Title: Homo sapiens Coiled-coil domain-containing protein 82 (CCDC82)

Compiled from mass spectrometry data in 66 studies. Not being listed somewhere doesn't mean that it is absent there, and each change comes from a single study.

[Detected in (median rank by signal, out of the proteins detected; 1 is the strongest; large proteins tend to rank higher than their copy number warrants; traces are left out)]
KBM-7 cells: #3200 of 7500 (1 study)
colon cancer cells: #3300 of 6100 (1 study)
NALM-6 cells: #4200 of 8100 (1 study)
T-REx-293 cells: #4500 of 8900 (1 study)
NCI-H929 cells: #4500 of 8500 (1 study)
LM2 cells: #4300 of 7400 (1 study)
K029A cells: #4000 of 6300 (1 study)
VCaP cells: #4400 of 7100 (1 study)
OVCAR-8 cells: #4100 of 6300 (2 studies, 4100 to 4200)
K562 cells: #4800 of 8100 (1 study)
T-ALL cells: #4600 of 7500 (1 study)
Jurkat cells: #4500 of 7000 (2 studies, 4000 to 5000)
RC-K8 cells: #4900 of 7800 (1 study)
HT-29 cells: #4700 of 6800 (1 study)
Flp-In T-REx 293 cells: #5300 of 8300 (1 study)
JJN-3 cells: #5500 of 8400 (1 study)
HT-1080 cells: #5700 of 8900 (1 study)
IMR-90 cells: #5600 of 8500 (1 study)
MDA-MB-231 cells: #5500 of 8000 (2 studies, 4400 to 6600)
MEL202 R625G-DEG cells: #5500 of 7900 (1 study)
SW620 cells: #5500 of 7900 (1 study)
HCT116 cells: #6100 of 9600 (2 studies, 5600 to 6700)
HEK293 cells: #5900 of 8700 (1 study)
MDA-MB-468 cells: #6800 of 11000 (1 study)
induced pluripotent stem cells: #6700 of 9600 (1 study)

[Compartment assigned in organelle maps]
nucleus: NCI-H1568 cells, NCI-H1975 cells, NCI-H2009 cells, NCI-H727 cells
nucleosol: HCC827 cells, MCF7 cells, NCI-H322 cells

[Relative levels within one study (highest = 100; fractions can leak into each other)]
HCC1569 cells 100, HCC1954 cells 87, BT-549 cells 83, HCC70 cells 82, down to LCC2 cells 33
SUM149PT cells 100, HCC1143 cells 91, CAL-51 cells 86, BT-20 cells 79, down to MCF7 cells 34
MDA-MB-231 cells 100, MDA-MB-468 cells 85, HCC1937 cells 58, BT-549 cells 49, down to SUM185PE cells 30

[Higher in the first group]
cultured human cells; covalent PIN1 inhibitor CL71 vs DMSO: 1.3× (n=2)
cultured human cells (FamC set); Torin vs DMSO: 1.3× (n=4)
embryoid bodies differentiated from human hi12 iPSCs vs human hi12 induced pluripotent stem cells; embryoid bodies vs iPSCs: 1.4× (n=3)
patient-derived GNS166 glioma stem cells cultured as adherent neural stem cell cultures; 5 µM FRB44 vs untreated: 1.5× (n=4)
patient-derived GNS166 glioma stem cells cultured as adherent neural stem cell cultures; 5 µM FRB56 vs untreated: 1.6× (n=4)
human HEK293T cells; MG132 vs DMSO in complete medium: 1.6× (n=4)
human HFFF-TERT fibroblasts; MG132 (from 2 h after infection) vs no MG132, in vaccinia virus infection at 12 h: 1.6× (n=3)
human IMR90 lung fibroblasts; 8 uM Bortezomib (4 h) vs untreated, proliferative cells: 1.5× (n=4)
human IMR90 lung fibroblasts; 8 uM Bortezomib (4 h) vs untreated, senescent cells: 1.6× (n=4)
H9 human embryonic stem cells differentiating into induced neurons by NGN2 induction; day 2 vs day 0 of neuronal differentiation: 1.3× (n=2)
H9 human embryonic stem cells differentiating into induced neurons by NGN2 induction; day 8 vs day 0 of neuronal differentiation: 1.7× (n=2)
H9 human embryonic stem cells differentiating into induced neurons by NGN2 induction; day 10 vs day 0 of neuronal differentiation: 1.7× (n=2)
H9 human embryonic stem cells differentiating into induced neurons by NGN2 induction; day 12 vs day 0 of neuronal differentiation: 1.6× (n=2)
day-12 induced neurons derived from human H9 embryonic stem cells; ATG12 knockout vs wild type: 3.2× (n=3)
human KOLF2.1J iPSCs differentiated into neurons in culture; day 3 of neuronal differentiation vs undifferentiated iPSCs: 5.2× (n=5)
human KOLF2.1J iPSCs differentiated into neurons in culture; day 7 of neuronal differentiation vs undifferentiated iPSCs: 8.5× (n=5)
human KOLF2.1J iPSCs differentiated into neurons in culture; day 10 of neuronal differentiation vs undifferentiated iPSCs: 7.7× (n=5)
human KOLF2.1J iPSCs differentiated into neurons in culture; day 14 of neuronal differentiation vs undifferentiated iPSCs: 4.1× (n=5)
human KOLF2.1J iPSCs differentiated into neurons in culture; day 21 of neuronal differentiation vs undifferentiated iPSCs: 1.8× (n=5)
human NCI-H1944 lung adenocarcinoma cells; IFN-γ (48 h) vs no IFN-γ, both with negative control siRNA: 1.5× (n=3)
human PaTu-8902 pancreatic cancer cells; 500 nM brequinar (7 days) vs DMSO: 1.6× (n=3)
human PaTu-8902 pancreatic cancer cells; 5 uM brequinar (7 days) vs DMSO: 1.9× (n=3)
human PaTu-8988T pancreatic cancer cells; 5 uM brequinar (24 h) vs DMSO: 1.4× (n=3)
human SH-SY5Y neuroblastoma cells; differentiated vs undifferentiated, wild type: 4.5× (n=3)
human SH-SY5Y neuroblastoma cells; retinoic acid then retinoic acid plus TPA in 3% FBS for 6 days vs undifferentiated: 2.3× (n=3)
human SK-N-BE2 neuroblastoma cells; VZV infection (48 h) vs uninfected: 1.5× (n=12)
human TOV-112D ovarian cancer cells treated with transfection reagent; tRNALeu(TAA) transfection vs no tRNA, both with 100 nM camptothecin: 1.5× (n=3)

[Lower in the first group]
primary B cells isolated from human peripheral blood and cultured; EBV infection (2 days) vs uninfected: 1.3× (n=3)
primary B cells isolated from human peripheral blood and cultured; EBV infection (4 days) vs uninfected: 1.4× (n=3)
primary B cells isolated from human peripheral blood and cultured; EBV infection (7 days) vs uninfected: 1.9× (n=3)
primary B cells isolated from human peripheral blood and cultured; EBV infection (14 days) vs uninfected: 2.1× (n=3)
primary B cells isolated from human peripheral blood and cultured; EBV infection (28 days) vs uninfected: 1.9× (n=3)
FACS-sorted erythroid cells from in vitro differentiation of human CD34+ hematopoietic stem and progenitor cells; orthochromatic stage vs polychromatophilic stage: 2× (n=4)
NP-40-soluble fraction of human IMR90 lung fibroblasts; replicative senescent vs proliferative, both ATP-supplemented: 1.5× (n=4)
proliferative early-passage human IMR90 lung fibroblasts; Inflachromene (5 days) vs untreated: quantified only in untreated (n=3)
proliferative early-passage human IMR90 lung fibroblasts; DMAG-17 (3 days) vs untreated: 3.2× (n=3)
human induced pluripotent stem cells 201B7 vs human dermal fibroblasts HDF1388 in culture; iPSC 201B7 vs parental dermal fibroblasts: 2.2× (n=3)
human JeKo-1 mantle cell lymphoma cells with CRISPR activation; CTL019 CAR-T cells (3 days) vs no CAR-T cells, non-targeting control: 1.7× (n=3)
human MDA-MB-231 breast cancer cells; palbociclib (7 days) vs DMSO, in serum-containing medium: 2.4× (n=2)
human MDA-MB-231 breast cancer cells; palbociclib (7 days) vs DMSO, serum-free medium for the last 24 h: 2.5× (n=3)
human PANC-1 pancreatic cancer cells; RMC-7977 (168 h) vs DMSO: 1.5× (n=3)
human ReNcell neural stem cells differentiated into neurons; day 18 vs day 0 of neuronal induction, 2D culture: 1.6× (n=2)
human SH-SY5Y neuroblastoma cells; differentiation for 10 days vs undifferentiated, wild type: 1.5× (n=3)
human SU-DHL-6 diffuse large B cell lymphoma cells; DOT1L inhibitor plus EZH2 inhibitor vs DMSO: 1.7× (n=4)
PMA-differentiated human THP-1 macrophages; MVA infection (12 h) vs mock-infected (12 h): 1.5× (n=2)

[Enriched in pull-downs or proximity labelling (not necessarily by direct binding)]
anti-HA pull-downs from human A549 cells expressing HA-tagged viral proteins; HA-SARS-CoV NSP6 pull-down vs control pull-down: quantified only in SARS NSP6 (n=4)
biotinylated DNA pull-downs from nuclear extracts of human glioblastoma stem cells; IQGAP3 promoter region 2 DNA pull-down vs control pull-down: quantified only in promoter region 2 (n=2)

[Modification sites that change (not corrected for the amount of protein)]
K208 acetylation (Q8N4S0): human HAP1 cells; MS-275 (3 µM, 6 h) vs untreated: 1.4× higher (n=3)
K208 acetylation (Q8N4S0): human HAP1 cells; MS-275 (3 µM, 24 h) vs untreated: 2.5× higher (n=3)
S131 phosphorylation (Q8N4S0): human 59M ovarian cancer cells; CT45 siRNA vs control siRNA, carboplatin: 1.9× lower (n=4)
S131 phosphorylation (Q8N4S0): human ACHN kidney cancer cells with RICTOR shRNA vs human ACHN kidney cancer cells with scrambled shRNA; RICTOR shRNA vs scrambled shRNA, both not irradiated: 3.4× lower (n=4)
S131 phosphorylation (Q8N4S0): human ACHN kidney cancer cells with scrambled shRNA; ionizing irradiation vs not irradiated, scrambled shRNA: 4.7× higher (n=4)
S131 phosphorylation (Q8N4S0): human ACHN kidney cancer cells with scrambled shRNA; 24 h after ionizing irradiation vs not irradiated, scrambled shRNA: 2.9× higher (n=4)
S131 phosphorylation (Q8N4S0): human ACHN kidney cancer cells with RICTOR shRNA; ionizing irradiation vs not irradiated, RICTOR knockdown: 10× higher (n=4)
S131 phosphorylation (Q8N4S0): human NCI-H358 lung cancer cells; MRTX1257 (72 h) vs DMSO: 1.4× lower (n=4)
S131 phosphorylation (Q8N4S0): human foreskin fibroblast HFF-1 cells; monkeypox virus infection (24 h) vs mock: 1.8× higher (n=5)
S131 phosphorylation (Q8N4S0): human Jurkat T cells; activation for 6 h vs unstimulated: 1.7× lower (n=3)
S131 phosphorylation (Q8N4S0): human MIA PaCa-2 pancreatic cancer cells; MRTX1257 (24 h) vs DMSO: 1.5× higher (n=4)
S131 phosphorylation (Q8N4S0): human RPE-1 retinal pigment epithelial cells; DYRK1A(WT)-SFB overexpression vs parental: quantified only in parental (n=4)
S131 phosphorylation (Q8N4S0): human RPE-1 retinal pigment epithelial cells; kinase-dead DYRK1A(K188R)-SFB vs wild-type DYRK1A-SFB overexpression: quantified only in DYRK1A K188R overexpression (n=4)
S219 phosphorylation (Q8N4S0): human OVCAR5 ovarian cancer cells; cisplatin for 24 h vs untreated, V5-CT45 cells: quantified only in CT45 cisplatin 24h (n=4)
S219 phosphorylation (Q8N4S0): human retinal pigment epithelial cells; okadaic acid vs untreated: 1.9× higher (n=3)
S219 phosphorylation (Q8N4S0): human pluripotent stem cells differentiating into cerebral organoids; 4 days vs 0 min of differentiation: 1.5× higher (n=4)
S219 phosphorylation (Q8N4S0): human pluripotent stem cells differentiating into cerebral organoids; 8 days vs 0 min of differentiation: 1.5× higher (n=4)
S220 phosphorylation (Q8N4S0): human OVCAR5 ovarian cancer cells; cisplatin for 24 h vs untreated, V5-CT45 cells: quantified only in CT45 cisplatin 24h (n=4)
S220 phosphorylation (Q8N4S0): human skin-derived mast cells cultured from skin; SCF (8 min) vs untreated: 1.6× higher (n=3)
S220 phosphorylation (Q8N4S0): human skin-derived mast cells cultured from foreskin tissue; SCF (8 min) vs untreated: 1.6× higher (n=3)
S220 phosphorylation (Q8N4S0): human pluripotent stem cells differentiating into cerebral organoids; 4 days vs 0 min of differentiation: 1.6× higher (n=4)
S220 phosphorylation (Q8N4S0): human pluripotent stem cells differentiating into cerebral organoids; 8 days vs 0 min of differentiation: 1.4× higher (n=4)
S81 phosphorylation (Q8N4S0): human PANC-1 pancreatic carcinoma cells; vvDD-IL2 vaccinia virus infection vs mock: 1.3× lower (n=4)
T227 phosphorylation (Q8N4S0): human BL-2 Burkitt lymphoma cells; 30 min anti-IgM stimulation vs unstimulated, both with DMSO solvent: 1.3× lower (n=2)
T227 phosphorylation (Q8N4S0): human MDA-MB-231 breast cancer cells; 500 nM HSND80 (24 h) vs DMSO: 2.6× lower (n=4)
T227 phosphorylation (Q8N4S0): human ML-1 cells; 10% serum (10 min) vs untreated: 2.3× lower (n=4)
T227 phosphorylation (Q8N4S0): human PANC-1 pancreatic carcinoma cells; vvDD-IL2 vaccinia virus infection vs mock: 1.5× lower (n=4)